Plasmodium falciparum IscA1 (Iron-sulfur assembly protein IscA1) [O96161]

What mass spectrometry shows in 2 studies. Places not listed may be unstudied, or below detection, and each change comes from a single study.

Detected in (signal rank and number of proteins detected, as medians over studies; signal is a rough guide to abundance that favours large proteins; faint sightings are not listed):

* asexual blood stage (Plasmodium falciparum with Homo sapiens); rank 2500 of 5900 (1 study)
* cultured cells; rank 2400 of 4100 (1 study)
* gametocytes; rank 2900 of 4700 (1 study)